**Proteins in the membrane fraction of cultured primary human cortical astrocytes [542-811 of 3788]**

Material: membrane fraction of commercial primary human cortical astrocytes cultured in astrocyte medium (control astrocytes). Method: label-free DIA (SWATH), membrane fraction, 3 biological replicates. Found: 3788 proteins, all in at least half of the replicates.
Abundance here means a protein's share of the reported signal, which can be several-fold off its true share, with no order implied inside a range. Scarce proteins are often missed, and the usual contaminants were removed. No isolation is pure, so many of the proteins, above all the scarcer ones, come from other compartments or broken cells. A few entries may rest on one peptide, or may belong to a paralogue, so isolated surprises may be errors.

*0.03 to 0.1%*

| gene | name | known location |
| --- | --- | --- |
| ACOT7 | Cytosolic acyl coenzyme A thioester hydrolase | cytoplasm and cytosol |
| AHSA1 | Activator of 90 kDa heat shock protein ATPase homolog 1 | cytoplasm and cytosol |
| AK3 | GTP:AMP phosphotransferase AK3, mitochondrial | mitochondrion |
| ALDH7A1 | Alpha-aminoadipic semialdehyde dehydrogenase | cytoplasm and cytosol |
| AP2A1 | AP-2 complex subunit alpha-1 | cell membrane and membrane |
| BTN2A1 | Butyrophilin subfamily 2 member A1 | membrane |
| BZW1 | eIF5-mimic protein 2 |  |
| CAPZA1 | F-actin-capping protein subunit alpha-1 | cytoplasm and cytoskeleton |
| CAPZB | F-actin-capping protein subunit beta | cytoplasm and cytoskeleton |
| COL18A1 | Collagen alpha-1(XVIII) chain | secreted and extracellular space |
| COL6A2 | Collagen alpha-2(VI) chain | secreted and extracellular space |
| CTSC | Dipeptidyl peptidase 1 | lysosome |
| DARS1 | Aspartate--tRNA ligase, cytoplasmic | cytoplasm and cytosol |
| DDX39B | Spliceosome RNA helicase DDX39B | nucleus and cytoplasm |
| DEK | Protein DEK | nucleus |
| DHCR7 | 7-dehydrocholesterol reductase | endoplasmic reticulum |
| DYNC1H1 | Cytoplasmic dynein 1 heavy chain 1 | cytoplasm and cytoskeleton |
| EHD4 | EH domain-containing protein 4 | early endosome membrane and recycling endosome membrane |
| EMP3 | Epithelial membrane protein 3 | membrane |
| ERGIC1 | Endoplasmic reticulum-Golgi intermediate compartment protein 1 | endoplasmic reticulum and Golgi |
| FADS2 | Acyl-CoA 6-desaturase | endoplasmic reticulum |
| GNS | N-acetylglucosamine-6-sulfatase | lysosome |
| H2AZ2 | Histone H2A.V | nucleus and chromosome |
| HEXB | Beta-hexosaminidase subunit beta | lysosome and cytoplasmic vesicle |
| HNRNPL | Heterogeneous nuclear ribonucleoprotein L | nucleus and nucleoplasm |
| LRP1 | Prolow-density lipoprotein receptor-related protein 1 | cell membrane and membrane |
| NNT | NAD(P) transhydrogenase, mitochondrial | mitochondrion |
| PDHB | Pyruvate dehydrogenase E1 component subunit beta, mitochondrial | mitochondrion |
| PGD | 6-phosphogluconate dehydrogenase, decarboxylating | cytoplasm |
| PLOD1 | Procollagen-lysine,2-oxoglutarate 5-dioxygenase 1 | rough endoplasmic reticulum membrane |
| PTPA | Serine/threonine-protein phosphatase 2A activator | cytoplasm and nucleus |
| RAB3B | Ras-related protein Rab-3B | cell membrane and Golgi |
| RTCB | RNA-splicing ligase RtcB homolog | nucleus and cytoplasm |
| S100A6 | Protein S100-A6 | nucleus and cytoplasm |
| SCCPDH | Saccharopine dehydrogenase-like oxidoreductase |  |
| SH3BP4 | SH3 domain-binding protein 4 | membrane and clathrin-coated pit |
| SLC1A5 | Neutral amino acid transporter B(0) | cell membrane and melanosome |
| SLC25A11 | Mitochondrial 2-oxoglutarate/malate carrier protein | mitochondrion |
| SNRPE | Small nuclear ribonucleoprotein E | cytoplasm and cytosol |
| SRP9 | Signal recognition particle 9 kDa protein | cytoplasm |
| TGM2 | Protein-glutamine gamma-glutamyltransferase 2 | cytoplasm and cytosol |
| TM9SF3 | Transmembrane 9 superfamily member 3 | membrane |
| TPM1 | Tropomyosin alpha-1 chain | cytoplasm and cytoskeleton |
| TPP2 | Tripeptidyl-peptidase 2 | cytoplasm and nucleus |
| UQCR10 | Cytochrome b-c1 complex subunit 9 | mitochondrion |

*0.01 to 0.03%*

| gene | protein | known location |
| --- | --- | --- |
| AAAS | Aladin | nucleus and nuclear pore complex |
| ACAA1 | 3-ketoacyl-CoA thiolase, peroxisomal | peroxisome |
| ACAD8 | Isobutyryl-CoA dehydrogenase, mitochondrial | mitochondrion |
| ACADVL | Very long-chain specific acyl-CoA dehydrogenase, mitochondrial | mitochondrion |
| ACOT9 | Acyl-coenzyme A thioesterase 9, mitochondrial | mitochondrion |
| ACSL4 | Long-chain-fatty-acid--CoA ligase 4 | mitochondrion and peroxisome |
| AHCY | Adenosylhomocysteinase | cytoplasm and melanosome |
| AK1 | Adenylate kinase isoenzyme 1 | cytoplasm |
| AK2 | Adenylate kinase 2, mitochondrial | mitochondrion |
| ALDOC | Fructose-bisphosphate aldolase C |  |
| ALYREF | THO complex subunit 4 | nucleus and cytoplasm |
| AP1B1 | AP-1 complex subunit beta-1 | Golgi and cytoplasmic vesicle |
| AP2B1 | AP-2 complex subunit beta | cell membrane and membrane |
| AP3B1 | AP-3 complex subunit beta-1 | cytoplasmic vesicle and clathrin-coated vesicle membrane |
| APEX1 | DNA repair nuclease/redox regulator APEX1 | nucleus and nucleolus |
| ARF1 | ADP-ribosylation factor 1 | Golgi and synapse |
| ATP5F1D | ATP synthase F(1) complex subunit delta, mitochondrial | mitochondrion |
| ATP5ME | ATP synthase F(0) complex subunit e, mitochondrial | mitochondrion |
| ATP6V1E1 | V-type proton ATPase subunit E 1 | apical cell membrane and cytoplasmic vesicle |
| BAG2 | BAG family molecular chaperone regulator 2 |  |
| BZW2 | eIF5-mimic protein 1 | cytoplasm |
| C11orf68 | UPF0696 protein C11orf68 |  |
| CACNA2D1 | Voltage-dependent calcium channel subunit alpha-2/delta-1 | membrane and cell membrane |
| CAMK2D | Calcium/calmodulin-dependent protein kinase type II subunit delta | cell membrane and sarcolemma |
| CAPN1 | Calpain-1 catalytic subunit | cytoplasm and cell membrane |
| CAPNS1 | Calpain small subunit 1 | cytoplasm and cell membrane |
| CARS2 | Probable cysteine--tRNA ligase, mitochondrial | mitochondrion |
| CAT | Catalase | peroxisome |
| CAV2 | Caveolin-2 | nucleus and cytoplasm |
| CBR1 | Carbonyl reductase [NADPH] 1 | cytoplasm |
| CCDC71 | Coiled-coil domain-containing protein 71 |  |
| CD276 | CD276 antigen | membrane |
| CD81 | CD81 antigen | cell membrane and basolateral cell membrane |
| CDCP1 | CUB domain-containing protein 1 | cell membrane and secreted |
| CDH2 | Cadherin-2 | cell membrane and sarcolemma |
| COL5A1 | Collagen alpha-1(V) chain | secreted and extracellular space |
| COPA | Coatomer subunit alpha | cytoplasm and Golgi |
| COPG1 | Coatomer subunit gamma-1 | cytoplasm and Golgi |
| CRYZ | Quinone oxidoreductase | cytoplasm |
| CSE1L | Exportin-2 | cytoplasm and nucleus |
| CSRP1 | Cysteine and glycine-rich protein 1 | nucleus |
| CSRP2 | Cysteine and glycine-rich protein 2 | nucleus |
| CYC1 | Cytochrome c1, heme protein, mitochondrial | mitochondrion |
| DDX1 | ATP-dependent RNA helicase DDX1 | nucleus and cytoplasm |
| DDX17 | Probable ATP-dependent RNA helicase DDX17 | nucleus and nucleolus |
| DDX21 | Nucleolar RNA helicase 2 | nucleus and nucleolus |
| DDX6 | Probable ATP-dependent RNA helicase DDX6 | cytoplasm and p-body |
| DHRS7 | Dehydrogenase/reductase SDR family member 7 | endoplasmic reticulum |
| DHX29 | ATP-dependent RNA helicase DHX29 | cytoplasm |
| DHX30 | ATP-dependent RNA helicase DHX30 | cytoplasm and mitochondrion |
| DHX9 | ATP-dependent RNA helicase A | nucleus and nucleoplasm |
| DNAJC13 | DnaJ homolog subfamily C member 13 | early endosome and early endosome membrane |
| DPAGT1 | UDP-N-acetylglucosamine--dolichyl-phosphate N-acetylglucosaminephosphotransferase | endoplasmic reticulum |
| DPYSL2 | Dihydropyrimidinase-related protein 2 | cytoplasm and cytosol |
| EBP | 3-beta-hydroxysteroid-Delta(8),Delta(7)-isomerase | endoplasmic reticulum and nucleus |
| EEF1B2 | Elongation factor 1-beta |  |
| EEF1D | Elongation factor 1-delta | nucleus |
| EHD2 | EH domain-containing protein 2 | cell membrane and membrane |
| EIF2S1 | Eukaryotic translation initiation factor 2 subunit 1 | cytoplasm and stress granule |
| EIF3B | Eukaryotic translation initiation factor 3 subunit B | cytoplasm and stress granule |
| EIF4E | Eukaryotic translation initiation factor 4E | cytoplasm and p-body |
| ELAVL1 | ELAV-like protein 1 | cytoplasm and nucleus |
| EPHA2 | Ephrin type-A receptor 2 | cell membrane and cell projection |
| EPHX1 | Epoxide hydrolase 1 | microsome membrane and endoplasmic reticulum |
| ERLIN2 | Erlin-2 | endoplasmic reticulum |
| FABP5 | Fatty acid-binding protein 5 | cytoplasm and nucleus |
| FAF2 | FAS-associated factor 2 | cytoplasm and lipid droplet |
| FAM162A | Protein FAM162A | mitochondrion |
| FARSA | Phenylalanine--tRNA ligase alpha subunit | cytoplasm |
| FARSB | Phenylalanine--tRNA ligase beta subunit | cytoplasm |
| FHL2 | Four and a half LIM domains protein 2 | cytoplasm and nucleus |
| FKBP9 | Peptidyl-prolyl cis-trans isomerase FKBP9 | endoplasmic reticulum |
| FLOT2 | Flotillin-2 | cell membrane and membrane |
| GAA | Lysosomal alpha-glucosidase | lysosome |
| GALNT2 | Polypeptide N-acetylgalactosaminyltransferase 2 | Golgi and secreted |
| GCN1 | Stalled ribosome sensor GCN1 | cytoplasm |
| GLIPR2 | Golgi-associated plant pathogenesis-related protein 1 | Golgi |
| GLO1 | Lactoylglutathione lyase |  |
| GLS | Glutaminase kidney isoform, mitochondrial | mitochondrion and cytoplasm |
| GPC4 | Glypican-4 | cell membrane and secreted |
| GPI | Glucose-6-phosphate isomerase | cytoplasm and secreted |
| GPX8 | Probable glutathione peroxidase 8 | membrane |
| GSTK1 | Glutathione S-transferase kappa 1 | peroxisome |
| GSTO1 | Glutathione S-transferase omega-1 | cytoplasm and cytosol |
| HACD3 | Very-long-chain (3R)-3-hydroxyacyl-CoA dehydratase 3 | endoplasmic reticulum |
| HEXA | Beta-hexosaminidase subunit alpha | lysosome |
| HINT1 | Adenosine 5'-monophosphoramidase HINT1 | cytoplasm and nucleus |
| HLA-DRA | HLA class II histocompatibility antigen, DR alpha chain | cell membrane and endoplasmic reticulum |
| HMGB2 | High mobility group protein B2 | nucleus and chromosome |
| HMOX2 | Heme oxygenase 2 | microsome membrane and endoplasmic reticulum |
| HNRNPDL | Heterogeneous nuclear ribonucleoprotein D-like | nucleus and cytoplasm |
| HNRNPH3 | Heterogeneous nuclear ribonucleoprotein H3 | nucleus |
| HSP90AB2P | Putative heat shock protein HSP 90-beta 2 | cytoplasm |
| ITGA5 | Integrin alpha-5 | cell membrane and cell junction |
| ITGA6 | Integrin alpha-6 | cell membrane |
| KCNN4 | Intermediate conductance calcium-activated potassium channel protein 4 | cell membrane and cell projection |
| KDSR | 3-ketodihydrosphingosine reductase | endoplasmic reticulum |
| KHSRP | Far upstream element-binding protein 2 | nucleus and cytoplasm |
| LAMTOR1 | Ragulator complex protein LAMTOR1 | lysosome and late endosome membrane |
| LONP1 | Lon protease homolog, mitochondrial | mitochondrion |
| LRRC8A | Volume-regulated anion channel subunit LRRC8A | cell membrane and lysosome |
| LSS | Lanosterol synthase | endoplasmic reticulum |
| M6PR | Cation-dependent mannose-6-phosphate receptor | lysosome |
| MACROH2A1 | Core histone macro-H2A.1 | nucleus and chromosome |
| MAP4 | Microtubule-associated protein 4 | cytoplasm and cytoskeleton |
| MAP4K4 | Mitogen-activated protein kinase kinase kinase kinase 4 | cytoplasm |
| ME2 | NAD-dependent malic enzyme, mitochondrial | mitochondrion |
| MIA3 | Transport and Golgi organization protein 1 homolog | endoplasmic reticulum |
| MICOS10 | MICOS complex subunit MIC10 | mitochondrion |
| MPDU1 | Mannose-P-dolichol utilization defect 1 protein | membrane |
| MRPL15 | Large ribosomal subunit protein uL15m | mitochondrion |
| MRPL17 | Large ribosomal subunit protein bL17m | mitochondrion |
| MRPL22 | Large ribosomal subunit protein uL22m | mitochondrion |
| MRPS2 | Small ribosomal subunit protein uS2m | mitochondrion |
| MRPS23 | Small ribosomal subunit protein mS23 | mitochondrion |
| MT2A | Metallothionein-2 |  |
| MTDH | Protein LYRIC | endoplasmic reticulum and nucleus |
| MTHFD1 | C-1-tetrahydrofolate synthase, cytoplasmic | cytoplasm |
| MYH10 | Myosin-10 | cell projection and lamellipodium |
| NACA | Nascent polypeptide-associated complex subunit alpha, muscle-specific form | cytoplasm and nucleus |
| NCEH1 | Neutral cholesterol ester hydrolase 1 | cell membrane and microsome |
| NCLN | BOS complex subunit NCLN | endoplasmic reticulum |
| NCSTN | Nicastrin | membrane and cytoplasmic vesicle membrane |
| NDUFA10 | NADH dehydrogenase [ubiquinone] 1 alpha subcomplex subunit 10, mitochondrial | mitochondrion |
| NDUFA13 | NADH dehydrogenase [ubiquinone] 1 alpha subcomplex subunit 13 | mitochondrion and nucleus |
| NDUFA4 | Cytochrome c oxidase subunit NDUFA4 | mitochondrion |
| NDUFA6 | NADH dehydrogenase [ubiquinone] 1 alpha subcomplex subunit 6 | mitochondrion |
| NDUFB3 | NADH dehydrogenase [ubiquinone] 1 beta subcomplex subunit 3 | mitochondrion |
| NDUFB5 | NADH dehydrogenase [ubiquinone] 1 beta subcomplex subunit 5, mitochondrial | mitochondrion |
| NDUFS2 | NADH dehydrogenase [ubiquinone] iron-sulfur protein 2, mitochondrial | mitochondrion |
| NECTIN2 | Nectin-2 | cell membrane |
| NES | Nestin |  |
| NIBAN2 | Protein Niban 2 | cytoplasm and cytosol |
| NIPSNAP2 | Protein NipSnap homolog 2 | mitochondrion |
| NIPSNAP3A | Protein NipSnap homolog 3A | cytoplasm and cytosol |
| NME1 | Nucleoside diphosphate kinase A | cytoplasm and nucleus |
| NPEPPS | Puromycin-sensitive aminopeptidase | cytoplasm and cytosol |
| NPTN | Neuroplastin | cell membrane and postsynaptic density |
| NSDHL | Sterol-4-alpha-carboxylate 3-dehydrogenase, decarboxylating | endoplasmic reticulum and lipid droplet |
| NT5DC2 | 5'-nucleotidase domain-containing protein 2 | cytoplasm |
| NTM | Neurotrimin | cell membrane |
| OAT | Ornithine aminotransferase, mitochondrial | mitochondrion |
| OCIAD1 | OCIA domain-containing protein 1 | endosome |
| OGDH | 2-oxoglutarate dehydrogenase complex component E1 | mitochondrion and nucleus |
| OLA1 | Obg-like ATPase 1 | cytoplasm and nucleus |
| OXCT1 | Succinyl-CoA:3-ketoacid coenzyme A transferase 1, mitochondrial | mitochondrion |
| PAICS | Bifunctional phosphoribosylaminoimidazole carboxylase/phosphoribosylaminoimidazole succinocarboxamide synthetase |  |
| PALLD | Palladin | cytoplasm and cytoskeleton |
| PALM2AKAP2 | PALM2-AKAP2 fusion protein | apical cell membrane |
| PCCA | Propionyl-CoA carboxylase alpha chain, mitochondrial | mitochondrion |
| PCNA | Proliferating cell nuclear antigen | nucleus |
| PDLIM7 | PDZ and LIM domain protein 7 | cytoplasm and cytoskeleton |
| PFN2 | Profilin-2 | cytoplasm and cytoskeleton |
| PITRM1 | Presequence protease, mitochondrial | mitochondrion |
| PLOD3 | Multifunctional procollagen lysine hydroxylase and glycosyltransferase LH3 | rough endoplasmic reticulum and endoplasmic reticulum |
| PLP2 | Proteolipid protein 2 | membrane |
| PMM1 | Phosphomannomutase 1 | cytoplasm |
| PMPCA | Mitochondrial-processing peptidase subunit alpha | mitochondrion |
| POLD1 | DNA polymerase delta catalytic subunit | nucleus |
| PPA2 | Inorganic pyrophosphatase 2, mitochondrial | mitochondrion |
| PPP1CA | Serine/threonine-protein phosphatase PP1-alpha catalytic subunit | cytoplasm and nucleus |
| PPP2R1A | Serine/threonine-protein phosphatase 2A 65 kDa regulatory subunit A alpha isoform | cytoplasm and nucleus |
| PRKDC | DNA-dependent protein kinase catalytic subunit | nucleus and nucleolus |
| PSMB6 | Proteasome subunit beta type-6 | cytoplasm and nucleus |
| PSMC1 | 26S proteasome regulatory subunit 4 | cytoplasm and nucleus |
| PSMC2 | 26S proteasome regulatory subunit 7 | cytoplasm |
| PSMC5 | 26S proteasome regulatory subunit 8 | cytoplasm and nucleus |
| PYCR1 | Pyrroline-5-carboxylate reductase 1, mitochondrial | mitochondrion |
| PYCR2 | Pyrroline-5-carboxylate reductase 2 | cytoplasm and mitochondrion |
| RAB18 | Ras-related protein Rab-18 | endoplasmic reticulum and Golgi |
| RAB21 | Ras-related protein Rab-21 | endoplasmic reticulum and Golgi |
| RAB32 | Ras-related protein Rab-32 | mitochondrion and cytoplasmic vesicle |
| RAB8A | Ras-related protein Rab-8A | cell membrane and Golgi |
| RBM3 | RNA-binding protein 3 | nucleus and cytoplasm |
| RCN1 | Reticulocalbin-1 | endoplasmic reticulum |
| RDH11 | Retinol dehydrogenase 11 | endoplasmic reticulum |
| RDX | Radixin | cell membrane and cytoplasm |
| RECQL | ATP-dependent DNA helicase Q1 | nucleus |
| RER1 | Protein RER1 | Golgi |
| RMDN3 | Regulator of microtubule dynamics protein 3 | mitochondrion and cytoplasm |
| RNH1 | Ribonuclease inhibitor | cytoplasm and nucleus |
| RNPEP | Aminopeptidase B | secreted |
| RPS4Y1 | Small ribosomal subunit protein eS4, Y isoform 1 |  |
| S100A13 | Protein S100-A13 | cytoplasm and secreted |
| SAR1A | Small COPII coat GTPase SAR1A | endoplasmic reticulum and Golgi |
| SARS1 | Serine--tRNA ligase, cytoplasmic | cytoplasm and nucleus |
| SCRIB | Protein scribble homolog | cell membrane and cell junction |
| SDHA | Succinate dehydrogenase [ubiquinone] flavoprotein subunit, mitochondrial | mitochondrion |
| SEC31A | Protein transport protein Sec31A | cytoplasm and cytoplasmic vesicle |
| SEC62 | Translocation protein SEC62 | endoplasmic reticulum |
| SFXN3 | Sideroflexin-3 | mitochondrion |
| SH3BGRL3 | SH3 domain-binding glutamic acid-rich-like protein 3 | cytoplasm and cytosol |
| SNX3 | Sorting nexin-3 | early endosome and cytoplasmic vesicle |
| SPCS2 | Signal peptidase complex subunit 2 | endoplasmic reticulum |
| SPCS3 | Signal peptidase complex subunit 3 | endoplasmic reticulum |
| SPTAN1 | Spectrin alpha chain, non-erythrocytic 1 | cytoplasm and cytoskeleton |
| SRPRB | Signal recognition particle receptor subunit beta | endoplasmic reticulum |
| SSR3 | Translocon-associated protein subunit gamma | endoplasmic reticulum |
| STIP1 | Stress-induced-phosphoprotein 1 | cytoplasm and nucleus |
| SUMO2 | Small ubiquitin-related modifier 2 | nucleus and pml body |
| TARS1 | Threonine--tRNA ligase 1, cytoplasmic | cytoplasm |
| TECR | Very-long-chain enoyl-CoA reductase | endoplasmic reticulum |
| TGFB1I1 | Transforming growth factor beta-1-induced transcript 1 protein | cell junction and focal adhesion |
| TIMM23 | Mitochondrial import inner membrane translocase subunit Tim23 | mitochondrion |
| TIMM50 | Mitochondrial import inner membrane translocase subunit TIM50 | mitochondrion and nucleus |
| TMEM167A | Protein kish-A | Golgi |
| TMX1 | Thioredoxin-related transmembrane protein 1 | endoplasmic reticulum and mitochondrion |
| TOMM20 | Mitochondrial import receptor subunit TOM20 homolog | mitochondrion |
| TOMM40 | Mitochondrial import receptor subunit TOM40 homolog | mitochondrion |
| TPM2 | Tropomyosin beta chain | cytoplasm and cytoskeleton |
| TRAP1 | Heat shock protein 75 kDa, mitochondrial | mitochondrion |
| TSPAN3 | Tetraspanin-3 | membrane |
| TTYH3 | Protein tweety homolog 3 | cell membrane |
| TUBB2A | Tubulin beta-2A chain | cytoplasm and cytoskeleton |
| UBE2D3 | Ubiquitin-conjugating enzyme E2 D3 | cell membrane and endosome membrane |
| UBE2I | SUMO-conjugating enzyme UBC9 | nucleus and cytoplasm |
| UBE2V1 | Ubiquitin-conjugating enzyme E2 variant 1 | nucleus |
| UGP2 | UTP--glucose-1-phosphate uridylyltransferase | cytoplasm |
| UPF1 | Regulator of nonsense transcripts 1 | cytoplasm and p-body |
| VAMP2 | Vesicle-associated membrane protein 2 | cytoplasmic vesicle and secretory vesicle |
| VAMP3 | Vesicle-associated membrane protein 3 | early endosome membrane and recycling endosome membrane |
| VMA21 | Vacuolar ATPase assembly integral membrane protein VMA21 | endoplasmic reticulum and cytoplasmic vesicle |
| YES1 | Tyrosine-protein kinase Yes | cell membrane and cytoplasm |
| YME1L1 | ATP-dependent zinc metalloprotease YME1L1 | mitochondrion |
| ZMPSTE24 | CAAX prenyl protease 1 homolog | endoplasmic reticulum and nucleus |